Homo sapiens LATS1 (Serine/threonine-protein kinase LATS1) [O95835]

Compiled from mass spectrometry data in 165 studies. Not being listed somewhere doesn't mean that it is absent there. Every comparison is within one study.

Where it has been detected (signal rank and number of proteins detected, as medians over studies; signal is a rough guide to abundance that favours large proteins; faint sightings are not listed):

mesenchymal stem cells — rank 2000 of 6800 (1 study)
MelJuSo cells — rank 2100 of 6700 (1 study)
MEG-01 cells — rank 2500 of 7400 (1 study)
LPS141 cells — rank 2300 of 6600 (1 study)
H1299 cells — rank 2700 of 7500 (2 studies, 2200 to 3300)
SK-MEL-2 cells — rank 2600 of 6600 (1 study)
NCI-H1568 cells — rank 2900 of 7200 (1 study)
A375 cells — rank 3100 of 8000 (3 studies, 3000 to 5200)
NCI-H2030 cells — rank 2800 of 6200 (1 study)
1321N1 cells — rank 4500 of 11000 (1 study)
iPSC-derived retinal pigment epithelium — rank 3800 of 7600 (1 study)
Huh7 cells — rank 4600 of 11000 (1 study)
D283 Med cells — rank 4300 of 9600 (1 study)
umbilical vein endothelial cells — rank 3600 of 6500 (1 study)
MIA PaCa-2 cells — rank 3800 of 7000 (1 study)
MD55A3 cells — rank 4000 of 7700 (1 study)
Flp-In T-REx 293 cells — rank 4100 of 8300 (1 study)
SK-MEL-28 cells — rank 4800 of 11000 (1 study)
MDA-MB-231 cells — rank 4400 of 9300 (4 studies, 3000 to 6400)
HEK293T cells — rank 4000 of 7400 (13 studies, middle half 3500 to 4700)
SUM159PT cells — rank 3800 of 6800 (2 studies, 3300 to 4300)
K562 cells — rank 3900 of 7100 (13 studies, middle half 3400 to 5000)
anterior lens capsule — rank 3500 of 5500 (1 study)
MFM223 and MDA-MB-231 cells — rank 3900 of 6900 (1 study)
LNCaP AI cells — rank 3900 of 6700 (1 study)
THP-1 cells — rank 3400 of 5200 (2 studies, 3000 to 3900)
HEL cells — rank 3500 of 5500 (1 study)
hTERT RPE-1 cells — rank 4300 of 7800 (2 studies, 3700 to 4800)
medulloblastoma — rank 4400 of 8200 (1 study)
QBI-293 cells — rank 4100 of 7000 (1 study)
NCI-H660 cells — rank 4800 of 9500 (1 study)
LNCaP cells — rank 4600 of 8800 (1 study)
medulloblastoma tumor — rank 4500 of 8300 (1 study)
BT-474 cells — rank 4400 of 8000 (2 studies, 3700 to 5100)
HEK293 cells — rank 4300 of 7400 (22 studies, middle half 3100 to 4900)
A549 cells — rank 4600 of 8400 (2 studies, 3200 to 6000)
skin tumor — rank 4100 of 6500 (1 study)
bone marrow mesenchymal stem cells — rank 4200 of 7100 (1 study)
DLD-1 cells — rank 4900 of 9300 (2 studies, 4700 to 5000)
22Rv1 cells — rank 4300 of 7300 (1 study)
KM12L4a cells — rank 3800 of 5600 (1 study)
MCF10A cells — rank 4600 of 8300 (2 studies, 4100 to 5200)
giant cell tumor of bone cells — rank 4300 of 7000 (1 study)
osteoblasts — rank 4400 of 7100 (1 study)
Flp-In 293 cells — rank 4600 of 7700 (1 study)
HEK293 Flp-In cells — rank 4800 of 8400 (1 study)
kidney tubular epithelial cells — rank 5000 of 9200 (1 study)
Jurkat cells — rank 4800 of 8400 (2 studies, 3700 to 5900)
HT-1080 cells — rank 5000 of 8900 (1 study)
HaCaT cells — rank 5000 of 9000 (2 studies, 4300 to 5700)
OVCAR-8 cells — rank 4300 of 6600 (1 study)
LM2 cells — rank 4500 of 7100 (1 study)
HFFF-TERT fibroblasts (Homo sapiens with human cytomegalovirus) — rank 4600 of 7300 (1 study)
KBM-7 cells — rank 4700 of 7500 (1 study)
MCF7 cells — rank 4600 of 7200 (7 studies, 3600 to 5400)
SH-SY5Y cells — rank 5200 of 9400 (4 studies, 4200 to 5900)
H460 cells — rank 4400 of 6500 (1 study)
HT-29 cells — rank 5300 of 9400 (2 studies, 4700 to 5800)
prostate cancer cells — rank 5300 of 9600 (1 study)
RC-K8 cells — rank 4800 of 7800 (1 study)
HAP1 cells — rank 4700 of 7400 (6 studies, 3300 to 6200)
osteosarcoma cells — rank 4600 of 7100 (1 study)
cultured breast cell line — rank 4700 of 6900 (1 study)
cancer cell lines — rank 4800 of 7300 (1 study)
BE(2)-C cells — rank 4900 of 7400 (1 study)
U2OS cells — rank 5100 of 8000 (5 studies, 4400 to 5500)
LS180 cells — rank 6000 of 11000 (1 study)
THP-1 macrophages — rank 4800 of 7100 (1 study)
HCT116 cells — rank 5400 of 8800 (4 studies, 4900 to 6000)
SNU-C5 cells (Homo sapiens with Escherichia coli) — rank 5500 of 9100 (1 study)
LS1034 cells — rank 5200 of 7900 (1 study)
BLM cells — rank 5200 of 7700 (1 study)
PC-3 cells — rank 5600 of 9000 (1 study)
SNU-C5 cells — rank 5300 of 8000 (1 study)
BT-549 cells — rank 5100 of 7500 (1 study)
PANC-1 cells — rank 5400 of 8200 (2 studies, 5300 to 5500)
GAMG cells — rank 5100 of 7400 (1 study)
foreskin fibroblasts — rank 5700 of 9000 (1 study)
A431 cells — rank 5500 of 7900 (1 study)
A549 cells (Homo sapiens with Influenza A virus) — rank 5700 of 8600 (1 study)
IMR-90 cells — rank 5700 of 8500 (1 study)
cultured cancer cells — rank 5700 of 8300 (1 study)
ARPE-19 cells — rank 5700 of 8300 (1 study)
MDA-MB-468 cells — rank 6500 of 11000 (1 study)
NALM-6 cells — rank 5700 of 8100 (1 study)
T-REx-293 cells — rank 6100 of 8900 (1 study)
embryoid bodies — rank 6300 of 9000 (1 study)
Merkel cell carcinoma xenograft tumor (Homo sapiens with Mus musculus) — rank 6900 of 11000 (1 study)

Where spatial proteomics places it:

nucleus (UniProt gives cytoplasm and cytoskeleton) — U2OS cells
centrosome — HEK293 cells

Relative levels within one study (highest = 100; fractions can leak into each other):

CAL-51 cells 100, HCC1419 cells 72, SUM149PT cells 70, MCF7 cells 70, down to T47D cells 54
HCC1599 cells 100, MDA-MB-468 cells 78, BT-549 cells 77, MDA-MB-231 cells 74, down to HCC2157 cells 49
HEK293T cells 100, CAL-33 cells 55, Jurkat cells 25, SK-N-AS cells 22
HEK293T cells 100, RPE1 cells 66, U2OS cells 56, HCT116 cells 50
fractions of HEK293T cells: whole 100, microsomes 58, REEP5-positive ER membrane vesicles 43

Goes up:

primary B cells isolated from human peripheral blood and cultured; EBV infection (2 days) vs uninfected: 1.7x (n=3)
human HFFF-TERT fibroblasts; MG132 (from 2 h after infection) vs no MG132, in vaccinia virus infection at 12 h: 1.4x (n=3)
human hiPSC-derived Ngn2-induced neurons vs human hiPSCs; Ngn2-induced neurons (18 days) vs hiPSCs: 3.2x (n=2)
H9 human embryonic stem cells differentiating into induced neurons by NGN2 induction; day 1 vs day 0 of neuronal differentiation: 1.6x (n=2)
decellularized extracellular matrix deposited by iPSC-derived cardiac fibroblasts; pro-fibrotic conditions (no bFGF, higher seeding density) vs control (bFGF): 3.6x (n=3)
human induced pluripotent stem cells differentiated into keratinocytes in culture; day 17 of differentiation vs day 0: 1.5x (n=5)
human K029A melanoma cells; pitavastatin plus GGPP vs pitavastatin alone, in BRAF-inhibitor resistant cells: 1.8x (n=3)
early-stage non-small cell lung cancer tumours; large cell neuroendocrine carcinoma vs adenocarcinoma: 1.4x (n=10)
human MIA PaCa-2 pancreatic cancer cells; hydroxychloroquine vs water control: quantified only in HCQ (n=3)
human SKOV3-IP1 ovarian cancer cells; 500 nM decitabine vs untreated: 1.9x (n=3)
human pluripotent stem cells differentiating into cerebral organoids; 4 days vs 0 min of differentiation: 1.4x (n=4)
human pluripotent stem cells differentiating into cerebral organoids; 8 days vs 0 min of differentiation: 1.4x (n=4)
human UM-Chor1 chordoma cells expressing Cas9; TBXT-inhibiting DARPin D4 vs control DARPin E3_5, both with non-targeting sgRNA: 1.7x (n=3)

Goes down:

human H460 lung cancer cells; TM9SF2 knockdown vs non-targeting shRNA control: 1.5x (n=3)
human HEK293 cells; CC-885 (1 µM, 24 h) vs DMSO: 1.4x (n=3)
human HEK cells with inducible His-tagged SPG7; doxycycline-induced SPG7 E409Q vs uninduced (DMSO): 1.6x (n=5)
proliferative early-passage human IMR90 lung fibroblasts; DMAG-17 (3 days) vs untreated: 2.3x (n=3)
human induced pluripotent stem cells 201B7 vs human dermal fibroblasts HDF1388 in culture; iPSC 201B7 vs parental dermal fibroblasts: quantified only in Fibroblasts (n=3)
human K029A melanoma cells; pitavastatin (24 h) vs DMSO, in BRAF-inhibitor resistant cells: 1.7x (n=3)
human LNCaP cells; compound T (48 h) vs DMSO: 1.9x (n=3)
human MDA-MB-231 breast cancer cells; palbociclib (7 days) vs DMSO, in serum-containing medium: 1.6x (n=2)
human MDA-MB-231 breast cancer cells; palbociclib (7 days) vs DMSO, serum-free medium for the last 24 h: 1.5x (n=3)
human MIA PaCa-2 pancreatic cancer cells; JPH203 vs untreated: 1.4x (n=3)
human NCI-H1944 lung adenocarcinoma cells; IFN-γ (48 h) vs no IFN-γ, both with negative control siRNA: 1.3x (n=3)
human NCI-H1944 lung adenocarcinoma cells; IFN-γ (48 h) vs no IFN-γ, both with PTP4A1 siRNA: 1.4x (n=3)
human PaTu-8902 pancreatic cancer cells; 500 nM brequinar (7 days) vs DMSO: 1.7x (n=3)
human PaTu-8902 pancreatic cancer cells; 5 uM brequinar (7 days) vs DMSO: 1.6x (n=3)
human PaTu-8988T pancreatic cancer cells; 5 uM brequinar (24 h) vs DMSO: 1.4x (n=3)
human PC3 cells; compound T (48 h) vs DMSO: 1.8x (n=3)
human SH-SY5Y neuroblastoma cells; differentiation for 10 days vs undifferentiated, wild type: 1.6x (n=3)
human SW620 colorectal adenocarcinoma cells vs human SW480 colorectal adenocarcinoma cells; SW620 vs SW480 cells: 1.5x (n=3)
PMA-differentiated human THP-1 macrophages; MVA infection (12 h) vs mock-infected (12 h): 1.4x (n=2)
PMA-differentiated human THP-1 macrophages; MVA infection with cytosine arabinoside (12 h) vs mock-infected (12 h): 1.4x (n=2)
PMA-differentiated human THP-1 macrophages vs human THP-1 cells; PMA-differentiated M0 macrophages vs undifferentiated THP-1 monocytes: 1.8x (n=3)

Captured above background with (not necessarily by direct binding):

streptavidin pull-downs of biotinylated proteins from human T-REx Flp-In HEK293 cells expressing Flag-miniTurbo; miniTurbo-NEDD4-1 proximity labeling vs miniTurbo alone: 42x (n=2)
Strep-Tactin pull-downs of SH-tagged bait proteins from tetracycline-induced human T-REx HEK293 Flp-In cells; YAP1 pull-down vs GFP alone pull-down: quantified only in YAP1 untreated (n=3)
streptavidin pull-downs of biotinylated proteins from human Flp-In T-REx HEK293 cells; TurboID-SCAPER pull-down vs untagged cells, both with combretastatin A4: 3.2x (n=2)
endogenous immunopurifications from human HEK293A cells; YAP1 antibody IP in parental cells vs YAP1 antibody IP in YAP1 knockout cells: 5x (n=3)
XO44 probe pull-downs from human HEK293T cells; XO44 probe pull-down vs no-probe control: quantified only in Probe only (n=2)
anti-FLAG pull-downs from human umbilical vein endothelial cells (HUVECs) transduced with adenovirus; FLAG-TAZ S89A pull-down vs GFP control pull-down: 3.7x (n=3)
anti-FLAG pull-downs from human umbilical vein endothelial cells (HUVECs) transduced with adenovirus; FLAG-YAP S127A pull-down vs GFP control pull-down: 400x (n=3)
streptavidin BioID pull-downs from human LX-2 hepatic stellate cells; BirA-YAP pull-down vs BirA empty: quantified only in BirA-YAP (n=3)
streptavidin BioID pull-downs from human LX-2 hepatic stellate cells; BirA-TAZ pull-down vs BirA empty: quantified only in BirA-TAZ (n=3)
XO44 probe pull-downs from human MV4-11 cells; XO44 probe vs no-probe vehicle: quantified only in Probe only (n=2)
XO44 probe pull-downs from human MV4-11 cells; XO44 probe vs no probe: quantified only in Probe only (n=2)
XO44 probe pull-downs from human MV4-11 cells; 1 µM XO44 probe vs no probe (DMSO only): quantified only in Probe only (n=2)

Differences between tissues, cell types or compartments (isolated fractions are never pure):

human HEK293T cells expressing cleavable epitope-tagged REEP5; microsomes vs cell lysate: 1.7x lower (n=3)

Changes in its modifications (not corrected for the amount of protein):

S177 and/or S181 phosphorylation (O95835): differentiated human SGBS adipocytes at day 12; 2 µM rosiglitazone vs solvent control: 2.3x lower (n=4)
S177 and/or S181 phosphorylation (O95835): differentiated human SGBS adipocytes at day 12 vs human SGBS preadipocytes; differentiated adipocytes (solvent) vs preadipocytes: quantified only in solvent (n=4)
S216 phosphorylation (O95835): human cardiac myocytes (HCM) in culture; 10% serum (10 min) vs untreated: 24x higher (n=4)
S278 phosphorylation (O95835): human cardiac myocytes (HCM) in culture; 10% serum (10 min) vs untreated: 2x higher (n=4)
S278 phosphorylation (O95835): human HepG2 cells; 10% serum (10 min) vs untreated: 1.5x higher (n=4)
S278 phosphorylation (O95835): human MIA PaCa-2 cells; 10% serum (10 min) vs untreated: 1.5x higher (n=4)
S278 phosphorylation (O95835): human RPE1 epithelial cells; DYRK1B-SFB overexpression (doxycycline, 36 h) vs DYRK1B control line: 3.6x higher (n=2)
S289 phosphorylation (O95835): human DLD-1 cells; 10% serum (10 min) vs untreated: 9.6x lower (n=4)
S289 phosphorylation (O95835): human HepG2 cells; 10% serum (10 min) vs untreated: 7.5x lower (n=4)
S37 phosphorylation (O95835): human ML-1 cells; 10% serum (10 min) vs untreated: 4.6x lower (n=4)
S464 phosphorylation (O95835): human HaCaT cells; 10% serum (10 min) vs untreated: 1.8x higher (n=4)
S464 phosphorylation (O95835): human pluripotent stem cells differentiating into cerebral organoids; 1 day vs 0 min of differentiation: 1.3x higher (n=4)
S464 phosphorylation (O95835): human pluripotent stem cells differentiating into cerebral organoids; 4 days vs 0 min of differentiation: 1.6x higher (n=4)
S464 phosphorylation (O95835): human pluripotent stem cells differentiating into cerebral organoids; 8 days vs 0 min of differentiation: 2.3x higher (n=4)
S613 phosphorylation (O95835): human 5637 bladder cancer cells; hypoxia and glucose deprivation vs normoxia and glucose-replete: 1.8x lower (n=3)
S613 phosphorylation (O95835): human OVCAR5 ovarian cancer cells; cisplatin for 24 h vs untreated, V5 control cells: 2.6x lower (n=4)
S613 phosphorylation (O95835): human OVCAR5 ovarian cancer cells; cisplatin for 24 h vs untreated, V5-CT45 cells: 4.1x lower (n=4)
S613 phosphorylation (O95835): differentiated human SGBS adipocytes at day 12 vs human SGBS preadipocytes; differentiated adipocytes (solvent) vs preadipocytes: quantified only in preadipocytes (n=4)
S613 phosphorylation (O95835): human pluripotent stem cells differentiating into cerebral organoids; 4 days vs 0 min of differentiation: 1.4x higher (n=4)
S613 phosphorylation (O95835): human pluripotent stem cells differentiating into cerebral organoids; 8 days vs 0 min of differentiation: 1.6x higher (n=4)
S84 phosphorylation (O95835): human cardiac myocytes (HCM) in culture; 10% serum (10 min) vs untreated: 2.9x higher (n=4)
S84 phosphorylation (O95835): human HepG2 cells; 10% serum (10 min) vs untreated: 1.8x higher (n=4)
S909 phosphorylation (O95835): human cardiac myocytes (HCM) in culture; 10% serum (10 min) vs untreated: 35x lower (n=4)
T17 phosphorylation (O95835): human cardiac myocytes (HCM) in culture; 10% serum (10 min) vs untreated: 4.8x higher (n=4)
T246 phosphorylation (O95835): human RPE-1 retinal pigment epithelial cells; DYRK1A(WT)-SFB overexpression vs parental: 1.3x higher (n=4)
T246 phosphorylation (O95835): human RPE-1 retinal pigment epithelial cells; kinase-dead DYRK1A(K188R)-SFB vs wild-type DYRK1A-SFB overexpression: 1.6x lower (n=4)
T246 phosphorylation (O95835): differentiated human SGBS adipocytes at day 12 vs human SGBS preadipocytes; differentiated adipocytes (solvent) vs preadipocytes: quantified only in preadipocytes (n=4)
T246 phosphorylation (O95835): human U251 glioblastoma cells; 10 µM L41 (72 h) vs untreated: 1.7x lower (n=4)
T246 phosphorylation (O95835): human U251 glioblastoma cells; 10 µM ALGERNON (72 h) vs untreated: 1.9x lower (n=4)
T255 phosphorylation (O95835): human MIA PaCa-2 cells; 10% serum (10 min) vs untreated: 6.7x lower (n=4)
T255 phosphorylation (O95835): human RPE-1 retinal pigment epithelial cells; DYRK1A(WT)-SFB overexpression vs parental: 1.6x higher (n=4)
T255 phosphorylation (O95835): human RPE-1 retinal pigment epithelial cells; kinase-dead DYRK1A(K188R)-SFB vs wild-type DYRK1A-SFB overexpression: 2.5x lower (n=4)
T261 phosphorylation (O95835): human DLD-1 cells; 10% serum (10 min) vs untreated: 9.1x lower (n=4)
T262 phosphorylation (O95835): human HaCaT cells; 10% serum (10 min) vs untreated: 1.8x lower (n=4)
T612 phosphorylation (O95835): human PANC-1 pancreatic carcinoma cells; vvDD-IL2 vaccinia virus infection vs mock: 1.4x lower (n=4)
Y597 phosphorylation (O95835): human K562 chronic myeloid leukemia cells and their imatinib-resistant derivative ImR; imatinib vs untreated in K562: 1.7x higher (n=4)